Title: ZNF563, Zinc finger protein 563 in Homo sapiens [Q8TA94]

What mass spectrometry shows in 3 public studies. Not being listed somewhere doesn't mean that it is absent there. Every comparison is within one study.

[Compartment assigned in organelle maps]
nucleus | NCI-H1975 cells, NCI-H2009 cells

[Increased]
WEHI-092 (10 µM, 6 h) vs DMSO, in human DLD-1 colorectal cancer cells: quantified only in WEHI-092 6 h (n=5)
WEHI-092 (6 h) vs DMSO, in human DLD-1 colorectal adenocarcinoma cells: quantified only in WEHI-092 6 h (n=5)

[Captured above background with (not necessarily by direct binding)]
guanidine-extracted ECM-enriched fraction vs tissue lysis buffer soluble fraction, in engineered vascular tissues (fibrin-based 3D hydrogels) from primary human aortic smooth muscle cells, deglycosylated: quantified only in GuHCl ECM (n=7)